## Mus musculus Atp8a1 (Phospholipid-transporting ATPase IA)

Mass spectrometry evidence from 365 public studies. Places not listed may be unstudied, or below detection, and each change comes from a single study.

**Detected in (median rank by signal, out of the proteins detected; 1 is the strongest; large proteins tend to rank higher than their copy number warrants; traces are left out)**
  MIN6 cells [#320 of 8300 (1 study)]
  alveolar type 2 cells [#320 of 3700 (1 study)]
  medial prefrontal cortex [#310 of 2400 (1 study)]
  ventral tegmental area [#360 of 3200 (1 study)]
  prefrontal cortex [#530 of 5600 (4 studies, 360 to 890)]
  cultured hippocampal neurons [#490 of 4400 (1 study)]
  hippocampus [#470 of 4100 (45 studies, middle half 390 to 760)]
  thalamus [#570 of 5200 (2 studies, 420 to 720)]
  frontal cortex [#610 of 5400 (2 studies, 480 to 730)]
  corpus callosum [#600 of 5100 (2 studies, 490 to 720)]
  dorsal root ganglion [#860 of 7900 (3 studies, 360 to 2600)]
  mixed forebrain culture [#560 of 3300 (1 study)]
  primary neurons [#980 of 9200 (1 study)]
  hippocampal neurons [#880 of 7300 (2 studies, 730 to 1000)]
  cerebral cortex [#720 of 4800 (14 studies, middle half 450 to 1100)]
  brain [#720 of 4700 (42 studies, middle half 550 to 990)]
  kidney tubules [#870 of 6600 (1 study)]
  hypothalamus [#710 of 3900 (9 studies, middle half 450 to 850)]
  hippocampal graft (Homo sapiens with Mus musculus) [#1000 of 7600 (1 study)]
  splenic red pulp macrophages [#920 of 6400 (1 study)]
  brainstem [#830 of 5000 (2 studies, 800 to 860)]
  striatum [#840 of 4900 (10 studies, middle half 460 to 1100)]
  cortex [#630 of 2500 (5 studies, 350 to 1500)]
  medial forebrain bundle [#480 of 1500 (1 study)]
  cerebral microvessels [#610 of 2300 (1 study)]
  glomeruli [#1300 of 9700 (1 study)]
  forebrain [#920 of 4700 (2 studies, 610 to 1200)]
  dentate gyrus [#840 of 3800 (2 studies, 570 to 1100)]
  spinal cord [#800 of 3300 (5 studies, 650 to 1200)]
  hippocampal CA pyramidal cell layer [#860 of 3800 (1 study)]
  nucleus accumbens [#620 of 1900 (3 studies, 480 to 840)]
  caudate putamen [#570 of 1500 (1 study)]
  circle of Willis [#940 of 4000 (1 study)]
  glomerular endothelial cells [#940 of 4000 (1 study)]
  ventral mesencephalon [#600 of 1500 (1 study)]
  quadriceps muscle [#1000 of 4200 (2 studies, 580 to 1500)]
  colon epithelium (Mus musculus with Citrobacter rodentium) [#1300 of 6300 (1 study)]
  bone marrow neutrophils [#1100 of 4100 (2 studies, 790 to 1300)]
  pancreatic islets [#1300 of 5700 (6 studies, 690 to 2300)]
  cortico-hippocampal neurons [#1000 of 3800 (1 study)]
  peritoneal mast cells [#1200 of 4700 (1 study)]
  lung [#1400 of 5700 (19 studies, middle half 980 to 1800)]
  olfactory bulb [#1100 of 3600 (3 studies, 570 to 1700)]
  reticulocytes [#830 of 2000 (1 study)]
  cerebellum [#1100 of 3600 (11 studies, middle half 830 to 1400)]
  late 2-cell embryo [#1400 of 5200 (2 studies, 1100 to 1600)]
  cortical neurons [#1300 of 4900 (7 studies, 770 to 1500)]
  cardiomyocytes [#1500 of 5800 (2 studies, 1400 to 1700)]
  late 1-cell embryo [#1500 of 5200 (2 studies, 1200 to 1800)]
  colon epithelial cells [#1700 of 6800 (3 studies, 1700 to 2200)]
  peritoneal macrophages [#1700 of 6800 (1 study)]
  MII oocytes [#1500 of 5200 (2 studies, 1200 to 1800)]
  midbrain [#1600 of 5100 (1 study)]
  kidney glomerulus [#2100 of 8800 (1 study)]
  cortical cultures [#1500 of 4200 (1 study)]
  fetal liver HSPCs [#1300 of 3300 (1 study)]
  liver sinusoidal endothelial cells [#1800 of 6500 (1 study)]
  peritoneal exudate cells [#1600 of 4700 (1 study)]
  muscle [#1400 of 3500 (2 studies, 1100 to 1600)]
  dentate gyrus granule cell layer [#1400 of 3700 (1 study)]
  brain endothelial cells [#1600 of 4300 (5 studies, 1300 to 1800)]
  cortical cultures (Mus musculus with Human alphaherpesvirus 1) [#1500 of 4100 (1 study)]
  lung tumor [#1800 of 5500 (1 study)]
  spinal cord macrophages [#2200 of 8400 (1 study)]
  full-grown oocytes [#1600 of 4200 (1 study)]
  bone marrow [#2200 of 7600 (2 studies)]
  Purkinje cells [#1300 of 2600 (1 study)]
  microglia [#2000 of 6100 (8 studies, middle half 1500 to 2500)]
  heart left ventricle [#1900 of 5100 (2 studies, 1400 to 2400)]
  cultured microglia [#2200 of 7000 (1 study)]
  preosteoclasts [#2000 of 5600 (1 study)]
  suprachiasmatic nucleus [#1000 of 1500 (1 study)]
  hippocampal slice culture [#1100 of 1800 (1 study)]
  lung neutrophils [#1700 of 4000 (2 studies, 1200 to 2200)]
  cortical neurons (Mus musculus with West Nile virus) [#1900 of 4800 (1 study)]
  MutuDC cells [#2200 of 6400 (1 study)]
  sciatic nerve [#2200 of 6400 (5 studies, 1800 to 2900)]
  motor cortex [#1300 of 2100 (1 study)]
  forebrain excitatory neurons [#1900 of 4700 (1 study)]
  synovial fluid cells [#1600 of 3100 (1 study)]
  back skin dermis [#1300 of 1900 (1 study)]
  gastrocnemius muscle [#2000 of 4100 (3 studies, 1600 to 2800)]
  spinal cord stem cell cultures [#2100 of 4900 (1 study)]
  astrocytes [#2500 of 6800 (2 studies)]
  IMG microglial cells [#2700 of 7700 (2 studies, 1800 to 3700)]
  liver endothelial cells [#2000 of 4100 (1 study)]
  spleen [#2500 of 6600 (11 studies, middle half 2000 to 3000)]
  lineage-negative bone marrow cells [#2000 of 4000 (1 study)]
  Hoxb8-derived neutrophils [#2000 of 3900 (1 study)]
  mini-oocytes [#2500 of 6000 (1 study)]
  liver-recruited macrophages [#2200 of 4600 (1 study)]
  blood basophils [#2000 of 3700 (1 study)]
  spleen B cells [#2500 of 5900 (2 studies, 2300 to 2700)]
  jejunum [#2900 of 7600 (2 studies, 1800 to 4000)]
  retina [#2700 of 6100 (5 studies, 2100 to 3500)]
  activated B cells [#3200 of 7800 (2 studies, 1400 to 4900)]
  heart [#2500 of 4900 (12 studies, middle half 2300 to 3000)]
  mammary xenograft tumor (Homo sapiens with Mus musculus) [#3300 of 8100 (1 study)]
  calvaria [#2500 of 4600 (1 study)]
  large intestine [#3200 of 7300 (1 study)]
  visceral adipose tissue [#3500 of 8700 (1 study)]
  inhibitory forebrain neurons [#2300 of 3800 (1 study)]
  small intestine [#2900 of 6000 (2 studies, 2400 to 3500)]
  neural retina [#3000 of 6200 (2 studies, 2900 to 3100)]
  skeletal muscle [#2600 of 4600 (3 studies, 2500 to 5000)]
  stomach [#3400 of 7700 (3 studies, 3300 to 4800)]
  B cells [#3000 of 6000 (3 studies, 2300 to 4600)]
  blood myeloid cells [#3000 of 6000 (1 study)]
  subcutaneous adipose tissue [#3700 of 8700 (1 study)]
  podocytes [#3000 of 5500 (2 studies, 1100 to 4900)]
  brown adipose tissue [#3200 of 6100 (3 studies, 1900 to 3600)]
  bone marrow inflammatory monocytes [#3300 of 6700 (1 study)]
  glomerulus [#3300 of 6200 (4 studies, 1500 to 4100)]
  forearm bone [#3300 of 6400 (1 study)]
  left ventricle [#2900 of 4800 (3 studies, 2600 to 3100)]
  naive CD4+ T cells [#2800 of 4500 (1 study)]
  sperm [#2900 of 4700 (2 studies, 2700 to 3100)]
  right atrium [#3200 of 5500 (2 studies, 2800 to 3500)]
  CD4+ T cells [#3600 of 7100 (3 studies, 3100 to 4400)]
  liver [#3700 of 7400 (12 studies, middle half 3100 to 5000)]
  oocytes [#3000 of 4700 (2 studies, 2400 to 3700)]
  bone marrow-derived macrophages [#3500 of 6300 (5 studies, 2100 to 3900)]
  pelvis [#3500 of 6100 (1 study)]
  right ventricle [#3100 of 4900 (3 studies, 2700 to 3500)]
  femur [#3500 of 6200 (1 study)]
  left atrium [#3300 of 5300 (2 studies, 2900 to 3600)]
  thymus [#4000 of 7900 (2 studies, 3400 to 4600)]
  gonadal white adipocytes [#4000 of 7600 (1 study)]
  subcutaneous white adipose tissue [#3600 of 6100 (1 study)]
  gonadal adipose tissue [#3700 of 6400 (1 study)]
  intestine [#3400 of 5300 (2 studies, 1600 to 5200)]
  cortical GFP-negative cells [#3200 of 4700 (1 study)]
  thoracic aorta [#4200 of 7900 (1 study)]
  colon [#4500 of 8800 (3 studies, 3700 to 6900)]
  NSC-34 cells [#3800 of 6300 (1 study)]
  intestinal epithelial cells [#4200 of 7300 (1 study)]
  distal colon [#3800 of 6000 (1 study)]
  spinal cord neural stem cells [#3700 of 5400 (1 study)]
  Neuro-2a cells [#4400 of 7200 (2 studies, 4300 to 4500)]
  proximal colon [#4000 of 5900 (1 study)]
  adipose tissue [#4300 of 6500 (1 study)]
  N9 microglia [#4300 of 6300 (1 study)]
  cortical astrocytes [#4400 of 6500 (1 study)]
  pancreas [#4800 of 7900 (1 study)]
  blood progenitor cells [#5000 of 8300 (1 study)]
  embryo head [#4900 of 7400 (1 study)]

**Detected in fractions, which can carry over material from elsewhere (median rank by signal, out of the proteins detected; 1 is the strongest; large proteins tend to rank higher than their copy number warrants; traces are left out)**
  lung, extracellular vesicles [#99 of 2600 (1 study)]
  forebrain, integral membranes [#100 of 1900 (1 study)]
  lung, integral membranes [#120 of 2200 (1 study)]
  brain, membranes [#170 of 3900 (3 studies, 150 to 680)]
  spleen, integral membranes [#140 of 2200 (1 study)]
  hippocampus, autophagic vesicles [#170 of 1800 (1 study)]
  brain, extracellular vesicles [#180 of 1700 (4 studies, 160 to 230)]
  brain, synaptic vesicles [#260 of 3100 (1 study)]
  brain, synaptosomes [#200 of 1800 (1 study)]
  striatum synaptosomes, synaptosomes [#260 of 2500 (1 study)]
  cerebral cortex, synaptoneurosomes [#390 of 5500 (2 studies, 300 to 480)]
  hippocampus, synaptosomes [#430 of 4800 (5 studies, 280 to 630)]
  cerebral cortex, synaptosomes [#550 of 6400 (2 studies, 310 to 790)]
  striatum, extracellular vesicles [#200 of 790 (1 study)]
  hippocampus, P2 membrane fraction [#390 of 2900 (1 study)]
  brain, synaptoneurosomes [#520 of 4300 (1 study)]
  synaptosomes [#460 of 3000 (1 study)]
  spinal cord, insoluble fraction [#540 of 3800 (1 study)]
  hippocampus, cytosol [#810 of 7800 (1 study)]
  cortical neurons, membranes [#460 of 2100 (1 study)]
  striatum, synaptosomes [#890 of 7800 (1 study)]
  brain and spinal cord, myelin [#680 of 4400 (1 study)]
  hippocampus, FACS-sorted mossy fiber synaptosomes [#550 of 2400 (1 study)]
  RAW264.7 cells, phagosomes [#600 of 2800 (1 study)]
  brain, mitochondria [#670 of 3100 (1 study)]
  striatum, synaptic membranes [#640 of 2700 (2 studies, 450 to 820)]
  cerebral cortex, cytosol [#1200 of 8200 (1 study)]
  hippocampus, synaptic membranes [#750 of 2900 (1 study)]
  frontal cortex, synaptosomes [#800 of 2800 (1 study)]
  prefrontal cortex, synaptic membranes [#900 of 3100 (1 study)]
  inferior colliculus, synaptosome-enriched P2 fraction [#1200 of 4700 (1 study)]
  bone marrow, membranes [#2400 of 8900 (1 study)]

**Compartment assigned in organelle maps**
  lysosome (UniProt gives cytoplasmic vesicle and secretory vesicle) [E14TG2a cells]

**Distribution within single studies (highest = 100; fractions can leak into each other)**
  brain 100, kidney 17, liver 15
  lung 100, spleen 17
  late 2-cell embryo 100, 4-cell embryo 99, late 1-cell embryo 94, MII oocytes 92, down to blastocyst 46
  cultured microglia 100, microglia 43, BV-2 cells 7
  brain 100, liver 19, kidney 17
  brain 100, lung 63, kidney 33, spleen 24, down to gonadal adipose tissue 10
  dorsal spinal cord 100, sciatic nerve 29, dorsal root ganglion 21, paw skin 16
  fractions of 4T1 cells: 2800 g pellet 100, blebbisomes 53, large extracellular vesicles 49, motile vesicles 44, down to small extracellular vesicles 20

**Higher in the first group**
  primary B cells from mouse lymph nodes; MYCi361 vs untreated, both activated: 1.6× (n=3)
  splenic CD23+ B cells from mice, purified and stimulated in vitro; TLR9 ligand added vs none, in wild-type B cells stimulated with anti-IgM and anti-CD40: 1.5× (n=4)
  splenic CD23+ B cells from mice, purified and stimulated in vitro; TLR9 ligand added vs none, in Rock1 knockout B cells stimulated with anti-IgM and anti-CD40: 1.5× (n=4)
  laser-microdissected brain tissue regions of mice; amyloid plaques of APPPS1-21 mice vs regions of non-transgenic littermates: 3× (n=6)
  myelin purified from brains of mice; Fa2h knockout vs wild type, at 13 months of age: 1.3× (n=3)
  brain of C57BL/6J mice; 4 weeks vs 1 week of age: 1.8× (n=9)
  CD8 T cells sorted from lymph nodes of P14 TCR-transgenic mice after in vitro peptide stimulation; PD184352 (2 uM) vs no inhibitor, both GP33-stimulated for 24 h: 2.2× (n=3)
  neutrophils differentiated from mouse Hoxb8 cells for 4 days vs mouse Hoxb8 cell-derived progenitors, before differentiation; day 4 neutrophils vs day 0 progenitors, control cells: 20× (n=3)
  liver of male C57BL/6 mice; CCl4 vs olive oil control: 1.3× (n=3)
  quiescent primary lung fibroblasts from mice, grown to confluence in culture; 450 mOsm/l medium vs 350 mOsm/l control, both at 37 °C: 1.5× (n=2)
  quiescent primary lung fibroblasts from mice, grown to confluence in culture; 32 °C vs 37 °C, both in 350 mOsm/l medium: 1.6× (n=2)
  cultured primary mouse mast cells; IL-4 vs untreated: 1.6× (n=4)
  cultured primary mouse mast cells; IgE and IL-4 vs untreated: 2× (n=4)
  neocortex lysate of CD-1 mice; E15.5 vs E14: 2.3× (n=3)
  polysome fraction from neocortex of CD-1 mice; E17 vs E15.5: 1.5× (n=3)
  phagosomes isolated from RAW264.7 mouse macrophages; IFN-γ activation vs resting: 2.1× (n=3)
  small intestinal crypts of young mice; dietary restriction vs ad libitum feeding: 2× (n=4)
  subcutaneous white adipose tissue of male C57BL/6J mice; cold (5 °C) vs thermoneutral (30 °C), 3 weeks: 1.6× (n=5)

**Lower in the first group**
  primary B cells from mouse lymph nodes, activated in culture; LPS + IL-4 stimulation vs naive: 3× (n=3)
  primary B cells from mouse lymph nodes; activated vs naive: 2.1× (n=3)
  CD19+ B cells sorted from lymph nodes of adult C57BL/6 mice; LPS and IL-4 (24 h) vs naive: 2.1× (n=3)
  B cells purified from lymph nodes of adult C57BL/6 mice; anti-CD40 + IL-4 (40 h) vs naive: 3.5× (n=3)
  B cells purified from lymph nodes of adult C57BL/6 mice; anti-IgM (40 h) vs naive: 7.6× (n=3)
  B cells purified from lymph nodes of adult C57BL/6 mice; anti-IgM + anti-CD40 (40 h) vs naive: 7.5× (n=3)
  B cells purified from lymph nodes of adult C57BL/6 mice; anti-IgM + anti-CD40 + IL-4 (40 h) vs naive: 10× (n=3)
  B cells purified from lymph nodes of adult C57BL/6 mice; anti-IgM + IL-4 (40 h) vs naive: 7.3× (n=3)
  cytoplasmic fraction of bone marrow cells from INR leukemic mice co-cultured with bone marrow endothelial cells; Compound 27 Elovl1 inhibitor (5 days) vs vehicle: 1.9× (n=3)
  membrane fraction of bone marrow cells from INR leukemic mice co-cultured with bone marrow endothelial cells; Compound 27 Elovl1 inhibitor (7 days) vs vehicle: 1.7× (n=3)
  CD8+ T cells from wild-type mice; CD3/CD28 stimulation for 48 h vs not stimulated, Foxk1 knockout: 1.5× (n=4)
  gastrocnemius muscle of adult male mice; COX10 knockout vs wild type: 3× (n=3)
  heart tissue of mice; heterozygous Chchd10 mutant knock-in vs wild type: 1.5× (n=4)
  oocyte-like cells (mini-oocytes) induced in culture from mouse embryonic stem cells vs fully grown oocytes collected from ovaries of mice; 4F mini-oocytes (day 21) vs in vivo fully grown oocytes: 2× (n=3)
  oocyte-like cells (mini-oocytes) induced in culture from mouse embryonic stem cells vs fully grown oocytes collected from ovaries of mice; 8F mini-oocytes (day 21) vs in vivo fully grown oocytes: 2.1× (n=3)
  islets of Langerhans from young adult mice; beta-cell Atg7 knockout vs littermate control: 1.5× (n=3)
  in vitro polarised CD4+ T cells from spleen and lymph nodes of mice; pathogenic Th2 (TSLP + anti-GITR) vs classical Th2 polarisation, in HDAC1 knockout cells: 1.3× (n=4)

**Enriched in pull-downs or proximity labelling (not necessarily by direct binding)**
  streptavidin pull-downs of biotinylated proteins from isolated cortical blood vessels of adult mice with astrocyte-specific AAV expression; astrocyte TurboID endfoot pull-down vs tdTomato control pull-down, both PBS-injected: 2.4× (n=3)
  streptavidin pull-downs of biotinylated proteins from isolated cortical blood vessels of adult mice with astrocyte-specific AAV expression; astrocyte TurboID endfoot pull-down vs tdTomato control pull-down, both LPS-injected: 2.9× (n=3)
  anti-HA lysosome immunoprecipitates from mouse Neuro-2a neuroblastoma cells; TMEM192-3xHA anti-HA LysoIP vs untagged background, cells without human APOE: 9.5× (n=3)

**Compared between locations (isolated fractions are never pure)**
  Mus musculus; brain capillary fraction vs whole brain lysate: 1.8× lower (n=4)
  Mus musculus; isolated brain endothelial cells vs full brain tissue: 1.7× lower (n=4)
  Mus musculus; dentate gyrus granule cells vs CA pyramidal cells: 1.9× lower (n=2)
  Mus musculus; dorsal spinal cord vs dorsal root ganglia: 4.7× higher (n=6)
  Mus musculus; kidney vs brain: 6.1× lower (n=2)
  Mus musculus; kidney vs brain: 6× lower (n=2)
  Mus musculus; liver vs brain: 6.6× lower (n=2)
  Mus musculus; liver vs brain: 5.2× lower (n=2)
  Mus musculus; lung vs kidney: quantified only in lung (n=3)
  Mus musculus nuclear extract; lung vs liver, ZT10: quantified only in Lung ZT10 (n=3)
  Mus musculus; mesangial cells vs endothelial cells: 9.2× lower (n=5)
  Mus musculus; thymus vs spleen: quantified only in spleen (n=3)

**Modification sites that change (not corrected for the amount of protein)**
  S25 phosphorylation (P70704): mouse Ba/F3 pro-B cells expressing JAK2 V617F; Ybx1 shRNA knockdown vs non-targeting shRNA: 2.9× higher (n=4)
  S29 phosphorylation (P70704): mouse Ba/F3 pro-B cells expressing JAK2; JAK2 V617F vs wild-type JAK2, both untreated: 1.9× lower (n=4)
  S29 phosphorylation (P70704): mouse Ba/F3 cells expressing FLT3-ITD with the insertion in the juxtamembrane domain; quizartinib (24 h) vs untreated: 1.9× higher (n=4)
  T28 phosphorylation (P70704): quiescent primary lung fibroblasts from mice, grown to confluence in culture; 450 mOsm/l medium vs 350 mOsm/l control, both at 37 °C: 1.4× higher (n=2)